## 2-Hydroxy-2-methylbutyric acid

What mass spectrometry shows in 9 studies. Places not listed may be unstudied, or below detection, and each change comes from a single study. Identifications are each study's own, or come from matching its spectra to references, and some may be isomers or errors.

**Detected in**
- blood serum (Homo sapiens) [3 studies]
- left ventricle (Homo sapiens) [2 studies]
- intestinal lumen (Homo sapiens) [1 study]
- stool (Homo sapiens) [1 study]
- right ventricle (Homo sapiens) [1 study]
- heart (Mus musculus) [1 study]
- liver (Mus musculus) [1 study]
- blood plasma (Rattus norvegicus) [1 study]

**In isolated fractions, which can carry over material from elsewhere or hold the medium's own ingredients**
- C2C12 myotubes, culture medium (Mus musculus) [1 study]

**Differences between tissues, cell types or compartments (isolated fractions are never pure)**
- left ventricle vs right ventricle, in ischaemic cardiomyopathy [Homo sapiens]: 1.5x higher (n=11)